## YDR239C Uncharacterized protein YDR239C in Saccharomyces cerevisiae [Q03780]

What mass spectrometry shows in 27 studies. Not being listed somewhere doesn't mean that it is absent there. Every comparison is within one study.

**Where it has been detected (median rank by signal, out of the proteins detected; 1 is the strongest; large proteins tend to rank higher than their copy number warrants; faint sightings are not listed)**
cultured cells  no. 2300 of 3900 (19 studies, middle half 2000 to 2700)

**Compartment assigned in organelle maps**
cytosol  yeast cells

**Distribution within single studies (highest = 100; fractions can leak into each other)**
fractions of cultured cells: 100 kDa filter retentate 100, 30 kDa filter retentate 39, 50 kDa filter retentate 32

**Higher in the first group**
Saccharomyces cerevisiae cells; Hsf1 depletion with Msn2/Msn4 deletion vs wild type, at 42 °C for 60 min: 2.9× (n=3)
haploid Saccharomyces cerevisiae cells grown in SCD medium; prior heat shock vs no heat shock, 1 h glucose starvation: 1.5× (n=4)

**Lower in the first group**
Saccharomyces cerevisiae W303-derived yeast cells; atg13 pho81 double deletion vs wild type, both under phosphate starvation: 1.5× (n=3)
Saccharomyces cerevisiae W303-derived yeast cells; atg13 deletion vs wild type, both under nitrogen starvation: 1.8× (n=3)
Saccharomyces cerevisiae W303-derived yeast cells; atg13 pho81 double deletion vs wild type, both under nitrogen starvation: 1.7× (n=3)

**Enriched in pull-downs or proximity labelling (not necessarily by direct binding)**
streptavidin pull-downs from Saccharomyces cerevisiae cells overexpressing Pex3 under the TEF1 promoter, grown in YPAD with biotin; Pex3-TurboID pull-down vs control without TurboID, both with 100 µM biotin for 3 h: quantified only in Pex3-TurboID (n=3)

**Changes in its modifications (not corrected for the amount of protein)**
S166 phosphorylation (Q03780): Saccharomyces cerevisiae wild-type cells grown in synthetic dextrose complete medium; nitrogen starvation vs exponential growth, wild type: 7.5× higher (n=6)
S283 phosphorylation (Q03780): Saccharomyces cerevisiae cells grown in synthetic dextrose complete medium; rapamycin for 1 h vs untreated, in npr1 deletion cells: 1.8× higher (n=3)
S305 phosphorylation (Q03780): Saccharomyces cerevisiae wild-type cells grown in synthetic dextrose complete medium; nitrogen starvation vs exponential growth, wild type: 2.8× lower (n=6)
S313 phosphorylation (Q03780): Saccharomyces cerevisiae BY4741 cells; starvation vs exponential growth: 2.3× lower (n=2)
S35 phosphorylation (Q03780): Saccharomyces cerevisiae cells grown in synthetic dextrose complete medium; rapamycin for 1 h vs untreated, in npr1 deletion cells: 1.7× lower (n=3)
S361 phosphorylation (Q03780): Saccharomyces cerevisiae BY4741 cells; starvation vs exponential growth: 3.7× lower (n=2)
S363 phosphorylation (Q03780): Saccharomyces cerevisiae BY4741 cells; starvation vs exponential growth: 1.7× lower (n=2)
S380 phosphorylation (Q03780): Saccharomyces cerevisiae cells grown in synthetic dextrose complete medium; rapamycin for 1 h vs untreated, in npr1 deletion cells: 2.3× higher (n=3)
S382 phosphorylation (Q03780): Saccharomyces cerevisiae cells grown in synthetic dextrose complete medium; rapamycin for 1 h vs untreated, in npr1 deletion cells: 1.6× higher (n=3)
S394 phosphorylation (Q03780): Saccharomyces cerevisiae BY4741 cells; starvation vs exponential growth: 3.3× higher (n=2)
S395 phosphorylation (Q03780): Saccharomyces cerevisiae BY4741 cells; starvation vs exponential growth: 2.9× higher (n=2)
S459 phosphorylation (Q03780): Saccharomyces cerevisiae wild-type cells grown in synthetic dextrose complete medium; nitrogen starvation vs exponential growth, wild type: 1.5× lower (n=6)
S477 phosphorylation (Q03780): Saccharomyces cerevisiae wild-type cells grown in synthetic dextrose complete medium; nitrogen starvation vs exponential growth, wild type: 5.5× higher (n=6)
S540 phosphorylation (Q03780): Saccharomyces cerevisiae wild-type cells grown in synthetic dextrose complete medium; nitrogen starvation vs exponential growth, wild type: 5.3× higher (n=6)
S543 phosphorylation (Q03780): Saccharomyces cerevisiae wild-type cells grown in synthetic dextrose complete medium; nitrogen starvation vs exponential growth, wild type: 4.9× higher (n=6)
S546 phosphorylation (Q03780): Saccharomyces cerevisiae wild-type cells grown in synthetic dextrose complete medium; nitrogen starvation vs exponential growth, wild type: 3.1× higher (n=6)
S683 phosphorylation (Q03780): Saccharomyces cerevisiae BY4741 cells; starvation vs exponential growth: 9.7× lower (n=2)
S74 phosphorylation (Q03780): Saccharomyces cerevisiae cells grown in SD medium; PKA inhibitor vs untreated, in exponential growth: 3.2× lower (n=3)
S74 phosphorylation (Q03780): Saccharomyces cerevisiae cells grown in SD medium; 8 days of starvation vs exponential growth, both untreated: 3.5× lower (n=3)
S74 phosphorylation (Q03780): Saccharomyces cerevisiae cells grown in SD medium; heat shock vs exponential growth, both untreated: 6.6× lower (n=3)
S784 phosphorylation (Q03780): Saccharomyces cerevisiae BY4741 cells; starvation vs exponential growth: 2.1× lower (n=2)
T163 phosphorylation (Q03780): Saccharomyces cerevisiae wild-type cells grown in synthetic dextrose complete medium; nitrogen starvation vs exponential growth, wild type: 3.4× higher (n=6)
T724 phosphorylation (Q03780): Saccharomyces cerevisiae cells grown in SD medium; heat shock vs exponential growth, both untreated: 4.5× higher (n=3)
T724 phosphorylation (Q03780): Saccharomyces cerevisiae BY4741 cells; starvation vs exponential growth: quantified only in Exponential (n=2)